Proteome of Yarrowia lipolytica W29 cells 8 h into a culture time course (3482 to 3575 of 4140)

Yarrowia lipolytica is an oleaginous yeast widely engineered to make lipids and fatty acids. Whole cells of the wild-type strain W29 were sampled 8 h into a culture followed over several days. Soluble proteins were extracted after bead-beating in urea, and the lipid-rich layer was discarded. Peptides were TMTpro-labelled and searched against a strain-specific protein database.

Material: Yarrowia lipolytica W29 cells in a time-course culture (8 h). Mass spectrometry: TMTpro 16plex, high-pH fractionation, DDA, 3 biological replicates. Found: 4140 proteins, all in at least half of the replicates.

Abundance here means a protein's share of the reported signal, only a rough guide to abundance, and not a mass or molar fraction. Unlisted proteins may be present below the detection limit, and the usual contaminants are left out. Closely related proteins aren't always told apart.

gene_or_accession,name,share (ppm),seen_in
YALI_ATCC20460_D006140.1,Note:Protein of unknown function,19,3/3
YALI_ATCC20460_B004760.1,Note:Protein of unknown function,19,3/3
YALI_ATCC20460_E013880.1,Note:Protein of unknown function,19,3/3
YALI_ATCC20460_F002030.1,Note:Similar to spp2 DNA primase large subunit (Schizosaccharomyces pombe (strain 972 / ATCC 24843)),19,2/3
YALI_ATCC20460_F002270.1,Note:Similar to HPM1 Histidine protein methyltransferase 1 (Saccharomyces cerevisiae (strain ATCC 204508 / S288c)),19,3/3
YALI_ATCC20460_E007860.1,Note:Similar to CFD1 Cytosolic Fe-S cluster assembly factor CFD1 (Yarrowia lipolytica (strain CLIB 122 / E 150)),19,3/3
YALI_ATCC20460_D006790.1,"Note:Similar to RSM22 Ribosome assembly protein RSM22, mitochondrial (Saccharomyces cerevisiae (strain ATCC 204508 / S288c))",19,2/3
YALI_ATCC20460_D008020.1,Note:Similar to PTR_C Peptide transporter PTR_C (Candidozyma auris),19,3/3
YALI_ATCC20460_F004630.1,Note:Protein of unknown function,19,2/3
YALI_ATCC20460_B008310.1,Note:Protein of unknown function,19,2/3
YALI_ATCC20460_A001770.1,Note:Similar to smf1 Small nuclear ribonucleoprotein F (Schizosaccharomyces pombe (strain 972 / ATCC 24843)),19,3/3
YALI_ATCC20460_C005130.1,Note:Similar to DFR1 Dihydrofolate reductase (Candida albicans),19,3/3
SYF1,Note:Similar to SYF1 Pre-mRNA-splicing factor SYF1 (Yarrowia lipolytica (strain CLIB 122 / E 150)),19,3/3
YALI_ATCC20460_D005550.1,Note:Similar to ACL4 Assembly chaperone of RPL4 (Saccharomyces cerevisiae (strain ATCC 204508 / S288c)),19,2/3
YALI_ATCC20460_F003570.1,Note:Similar to PGC1 Phosphatidylglycerol phospholipase C (Saccharomyces cerevisiae (strain ATCC 204508 / S288c)),19,2/3
YALI_ATCC20460_B009500.1,Note:Similar to ERG24 Delta(14)-sterol reductase ERG24 (Candida albicans (strain SC5314 / ATCC MYA-2876)),19,2/3
YALI_ATCC20460_E009010.1,Note:Similar to RIT1 tRNA A64-2'-O-ribosylphosphate transferase (Saccharomyces cerevisiae (strain ATCC 204508 / S288c)),19,2/3
YALI_ATCC20460_F011290.1,Note:Protein of unknown function,19,3/3
YALI_ATCC20460_B008990.1,Note:Similar to wss2 DNA-dependent metalloprotease WSS1 homolog 2 (Schizosaccharomyces pombe (strain 972 / ATCC 24843)),19,3/3
YALI_ATCC20460_E012000.1,Note:Protein of unknown function,19,3/3
YALI_ATCC20460_D008150.1,Note:Protein of unknown function,19,3/3
YALI_ATCC20460_F011100.1,"Note:Similar to BNA2 Indoleamine 2,3-dioxygenase (Saccharomyces cerevisiae (strain ATCC 204508 / S288c))",19,2/3
YALI_ATCC20460_E010970.1,"Note:Similar to REX2 Oligoribonuclease, mitochondrial (Saccharomyces cerevisiae (strain ATCC 204508 / S288c))",19,3/3
YALI_ATCC20460_D005200.1,Note:Similar to SPO71 Prospore membrane adapter protein SPO71 (Saccharomyces cerevisiae (strain ATCC 204508 / S288c)),19,3/3
YALI_ATCC20460_A006270.1,Note:Similar to wc-1 White collar 1 protein (Neurospora crassa (strain ATCC 24698 / 74-OR23-1A / CBS 708.71 / DSM 1257 / FGSC 987)),19,3/3
YALI_ATCC20460_C001400.1,Note:Similar to nep2 NEDD8-specific protease 2 (Schizosaccharomyces pombe (strain 972 / ATCC 24843)),19,2/3
YALI_ATCC20460_F011770.1,"Note:Similar to MRM1 rRNA methyltransferase 1, mitochondrial (Saccharomyces cerevisiae (strain ATCC 204508 / S288c))",19,3/3
YALI_ATCC20460_E000500.1,Note:Protein of unknown function,19,3/3
YALI_ATCC20460_E008830.1,,19,3/3
YALI_ATCC20460_C005590.1,Note:Protein of unknown function,19,3/3
YALI_ATCC20460_B002030.1,Note:Similar to TMBIM4 Protein lifeguard 4 (Homo sapiens),19,3/3
YALI_ATCC20460_E004070.1,Note:Similar to prp2 Splicing factor U2AF 59 kDa subunit (Schizosaccharomyces pombe (strain 972 / ATCC 24843)),19,3/3
YALI_ATCC20460_C008220.1,Note:Protein of unknown function,19,3/3
YALI_ATCC20460_C002230.1,Note:Similar to PEX13 Peroxisomal membrane protein PEX13 (Saccharomyces cerevisiae (strain ATCC 204508 / S288c)),19,2/3
YALI_ATCC20460_E006240.1,Note:Similar to TIM17 Mitochondrial import inner membrane translocase subunit TIM17 (Saccharomyces cerevisiae (strain ATCC 204508 / S288c)),19,3/3
YALI_ATCC20460_D000960.1,Note:Similar to YDR132C Uncharacterized protein YDR132C (Saccharomyces cerevisiae (strain ATCC 204508 / S288c)),18,2/3
YALI_ATCC20460_B004570.1,,18,3/3
CGR1,Note:Similar to CGR1 rRNA-processing protein CGR1 (Yarrowia lipolytica (strain CLIB 122 / E 150)),18,2/3
YALI_ATCC20460_D001540.1,Note:Similar to Tmem167a Protein kish-A (Mus musculus),18,2/3
YALI_ATCC20460_E001970.1,Note:Protein of unknown function,18,3/3
YALI_ATCC20460_B005860.1,Note:Protein of unknown function,18,2/3
YALI_ATCC20460_B001620.1,Note:Similar to DUR3 Urea active transporter (Saccharomyces cerevisiae (strain ATCC 204508 / S288c)),18,2/3
SLU7,Note:Similar to SLU7 Pre-mRNA-splicing factor SLU7 (Yarrowia lipolytica (strain CLIB 122 / E 150)),18,3/3
HFD2,Note:Similar to Aldh3b3 Aldehyde dehydrogenase family 3 member B3 (Mus musculus),18,3/3
YALI_ATCC20460_E009360.1,Note:Similar to OCA1 Putative tyrosine-protein phosphatase OCA1 (Yarrowia lipolytica (strain CLIB 122 / E 150)),18,3/3
YALI_ATCC20460_E009580.1,Note:Similar to pli1 E3 SUMO-protein ligase pli1 (Schizosaccharomyces pombe (strain 972 / ATCC 24843)),18,3/3
YALI_ATCC20460_D003090.1,Note:Protein of unknown function,18,3/3
YALI_ATCC20460_B008420.1,Note:Protein of unknown function,18,3/3
YALI_ATCC20460_C000890.1,Note:Similar to FLC2 Flavin carrier protein 2 (Saccharomyces cerevisiae (strain ATCC 204508 / S288c)),18,3/3
YALI_ATCC20460_F007690.1,Note:Similar to CLF1 Pre-mRNA-splicing factor CLF1 (Yarrowia lipolytica (strain CLIB 122 / E 150)),18,2/3
YALI_ATCC20460_C004680.1,Note:Similar to MAK3 N-alpha-acetyltransferase 30 (Saccharomyces cerevisiae (strain ATCC 204508 / S288c)),18,2/3
YALI_ATCC20460_D004300.1,Note:Similar to NOC3 Nucleolar complex-associated protein 3 (Saccharomyces cerevisiae (strain ATCC 204508 / S288c)),18,3/3
YALI_ATCC20460_E006830.1,Note:Similar to PEX16 Peroxisomal membrane protein PEX16 (Yarrowia lipolytica (strain CLIB 122 / E 150)),18,3/3
YALI_ATCC20460_C003180.1,Note:Similar to sec73 Protein transport protein sec73 (Schizosaccharomyces pombe (strain 972 / ATCC 24843)),18,2/3
YALI_ATCC20460_C004060.1,Note:Protein of unknown function,18,3/3
YALI_ATCC20460_B000180.1,Note:Similar to ALY2 Arrestin-related trafficking adapter 3 (Saccharomyces cerevisiae (strain ATCC 204508 / S288c)),18,3/3
YALI_ATCC20460_B004610.1,Note:Similar to NDC80 Probable kinetochore protein NDC80 (Yarrowia lipolytica (strain CLIB 122 / E 150)),18,3/3
YALI_ATCC20460_F005570.1,Note:Similar to TAF3 Transcription initiation factor TFIID subunit 3 (Saccharomyces cerevisiae (strain ATCC 204508 / S288c)),18,2/3
YALI_ATCC20460_B003080.1,Note:Protein of unknown function,18,3/3
SRB7,Note:Similar to SRB7 Mediator of RNA polymerase II transcription subunit 21 (Yarrowia lipolytica (strain CLIB 122 / E 150)),18,3/3
YALI_ATCC20460_B006540.1,Note:Similar to CHS2 Chitin synthase 2 (Gibberella zeae (strain ATCC MYA-4620 / CBS 123657 / FGSC 9075 / NRRL 31084 / PH-1)),18,2/3
YALI_ATCC20460_E007610.1,Note:Similar to skb1 Protein arginine N-methyltransferase skb1 (Schizosaccharomyces pombe (strain 972 / ATCC 24843)),18,3/3
GTF1,"Note:Similar to GTF1 Glutamyl-tRNA(Gln) amidotransferase subunit F, mitochondrial (Yarrowia lipolytica (strain CLIB 122 / E 150))",18,3/3
YALI_ATCC20460_F002160.1,Note:Protein of unknown function,18,2/3
YALI_ATCC20460_F005770.1,Note:Protein of unknown function,18,3/3
YALI_ATCC20460_E008140.1,Note:Similar to hsd17b12a Very-long-chain 3-oxoacyl-CoA reductase-A (Danio rerio),18,2/3
YALI_ATCC20460_C000590.1,"Note:Similar to fksA 1,3-beta-glucan synthase component FKS1 (Aspergillus niger (strain ATCC MYA-4892 / CBS 513.88 / FGSC A1513))",18,3/3
YALI_ATCC20460_F001490.1,Note:Protein of unknown function,18,3/3
YALI_ATCC20460_F013060.1,Note:Protein of unknown function,18,3/3
YALI_ATCC20460_F010940.1,Note:Similar to GCG1 Glutathione-specific gamma-glutamylcyclotransferase (Saccharomyces cerevisiae (strain ATCC 204508 / S288c)),17,3/3
YALI_ATCC20460_C009360.1,Note:Similar to Tbc1d20 TBC1 domain family member 20 (Mus musculus),17,3/3
YALI_ATCC20460_B001040.1,Note:Protein of unknown function,17,3/3
CWC2,Note:Similar to CWC2 Pre-mRNA-splicing factor CWC2 (Yarrowia lipolytica (strain CLIB 122 / E 150)),17,3/3
YALI_ATCC20460_F001900.1,Note:Protein of unknown function,17,3/3
YALI_ATCC20460_F000850.1,Note:Similar to PRP24 U4/U6 snRNA-associated-splicing factor PRP24 (Saccharomyces cerevisiae (strain ATCC 204508 / S288c)),17,3/3
YALI_ATCC20460_D006330.1,Note:Similar to ies2 INO80 complex subunit 2 (Schizosaccharomyces pombe (strain 972 / ATCC 24843)),17,2/3
YALI_ATCC20460_F011530.1,Note:Similar to SPBC2A9.11c THP3 homolog C2A9.11c (Schizosaccharomyces pombe (strain 972 / ATCC 24843)),17,3/3
YALI_ATCC20460_D010530.1,Note:Similar to Sf3a2 Splicing factor 3A subunit 2 (Rattus norvegicus),17,3/3
YALI_ATCC20460_D001430.1,"Note:Similar to MSM1 Methionine--tRNA ligase, mitochondrial (Candida albicans)",17,3/3
YALI_ATCC20460_C001960.1,Note:Similar to PCL7 PHO85 cyclin-7 (Saccharomyces cerevisiae (strain ATCC 204508 / S288c)),17,3/3
YALI_ATCC20460_E002600.1,Note:Similar to HVA22B HVA22-like protein b (Arabidopsis thaliana),17,3/3
YALI_ATCC20460_C003220.1,Note:Protein of unknown function,17,3/3
YALI_ATCC20460_D001030.1,"Note:Similar to DCW1 Mannan endo-1,6-alpha-mannosidase DCW1 (Saccharomyces cerevisiae (strain ATCC 204508 / S288c))",17,3/3
YALI_ATCC20460_D002420.1,Note:Similar to SPAC19A8.06 Uncharacterized oxidoreductase C19A8.06 (Schizosaccharomyces pombe (strain 972 / ATCC 24843)),17,3/3
TPS1,"Note:Similar to TPS1 Alpha,alpha-trehalose-phosphate synthase",17,3/3
YALI_ATCC20460_E004330.1,Note:Similar to SPAC6G9.14 Pumilio domain-containing protein C6G9.14 (Schizosaccharomyces pombe (strain 972 / ATCC 24843)),17,3/3
YALI_ATCC20460_A002150.1,Note:Similar to CCL1 Cyclin CCL1 (Saccharomyces cerevisiae (strain ATCC 204508 / S288c)),17,3/3
YALI_ATCC20460_F009000.1,Note:Similar to chmp6-a Charged multivesicular body protein 6-A (Xenopus laevis),17,3/3
YALI_ATCC20460_F008890.1,Note:Similar to MST7 Mitogen-activated protein kinase kinae MST7 (Pyricularia oryzae (strain 70-15 / ATCC MYA-4617 / FGSC 8958)),17,3/3
KU70,Note:Similar to KU70 ATP-dependent DNA helicase II subunit 1 (Yarrowia lipolytica (strain CLIB 122 / E 150)),17,3/3
YALI_ATCC20460_E012510.1,Note:Protein of unknown function,17,2/3
YALI_ATCC20460_A004430.1,,17,3/3
YALI_ATCC20460_A002110.1,Note:Protein of unknown function,17,3/3
PEX24,Note:Protein of unknown function,17,3/3